TG 16:0_18:2_18:3

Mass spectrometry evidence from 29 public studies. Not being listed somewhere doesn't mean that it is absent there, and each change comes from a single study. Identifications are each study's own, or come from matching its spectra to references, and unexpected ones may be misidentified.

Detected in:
- liver (Mus musculus): 5 studies
- blood plasma (Homo sapiens): 2 studies
- blood plasma (Mus musculus): 2 studies
- blood serum (Mus musculus): 2 studies
- cerebellum (Mus musculus): 2 studies
- medulla (Mus musculus): 2 studies
- olfactory bulb (Mus musculus): 2 studies
- pons (Mus musculus): 2 studies
- lung (Mus musculus): 2 studies
- aerial parts (Arabidopsis thaliana): 1 study
- skeletal muscle (Danio rerio): 1 study
- CD4+ T cells (Homo sapiens): 1 study
- breast milk (Homo sapiens): 1 study
- blood serum (Homo sapiens): 1 study
- bone (Homo sapiens): 1 study
- blood (Homo sapiens): 1 study
- Hep3B cells (Homo sapiens): 1 study
- white adipose tissue (Homo sapiens): 1 study
- brown adipose tissue (Mus musculus): 1 study
- feces (Mus musculus): 1 study
- small intestine (Mus musculus): 1 study
- testis (Mus musculus): 1 study
- cerebral cortex (Mus musculus): 1 study
- hippocampus (Mus musculus): 1 study
- hypothalamus (Mus musculus): 1 study
- midbrain (Mus musculus): 1 study
- thalamus (Mus musculus): 1 study
- basal ganglia (Mus musculus): 1 study
- retina (Mus musculus): 1 study
- lung (Mus musculus with Mycobacterium tuberculosis): 1 study
- inguinal adipose tissue (Mus musculus): 1 study
- perigonadal adipose tissue (Mus musculus): 1 study
- liver tumor (Mus musculus): 1 study
- pancreatic tumor cancer cells (Mus musculus): 1 study
- perigonadal white adipose tissue (Mus musculus): 1 study
- brain (Mus musculus): 1 study
- aerial parts (Oryza sativa): 1 study
- blood serum (Rattus norvegicus): 1 study
- blood plasma (Rattus norvegicus): 1 study
- heart (Rattus norvegicus): 1 study
- kidney (Rattus norvegicus): 1 study
- lung (Rattus norvegicus): 1 study
- liver (Rattus norvegicus): 1 study
- aerial parts (Solanum melongena): 1 study

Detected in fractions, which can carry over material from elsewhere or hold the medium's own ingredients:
- blood plasma, lipoprotein fractions (Mus musculus): 1 study

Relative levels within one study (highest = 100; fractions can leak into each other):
- Mus musculus: hypothalamus 100, olfactory bulb 73, basal ganglia 52, hippocampus 47, down to cerebellum 16

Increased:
- liver of female humanized PPARa mice | PFOA vs vehicle | 2.7× (n=6)
- liver of male humanized PPARa mice | PFOA vs vehicle | 5.8× (n=5)
- upper-ground parts of 17-day-old Arabidopsis thaliana Col-0 plants grown on agar plates | heat stress (38 °C, 1 day) vs control (22 °C) | 2.4× (n=3)

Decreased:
- serum of adult male C57BL/6 mice | high-fat diet vs chow diet, both with plain water | 2.7× (n=11)
- serum of adult mice | whole-body Gclc knockout vs wild type, both tamoxifen-treated | 11× (n=4)
- heart of adult male F344 rats | 8 weeks of endurance training vs sedentary control | 1.8× (n=5)
- lung of adult female BALB/c mice | 12 weeks after Mycobacterium tuberculosis infection vs uninfected | 2.8× (n=5)

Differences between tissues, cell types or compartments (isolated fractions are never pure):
- brain regions of 92-week-old wild-type C57BL/6N mice | olfactory bulb vs cerebral cortex | 2.1× higher (n=15)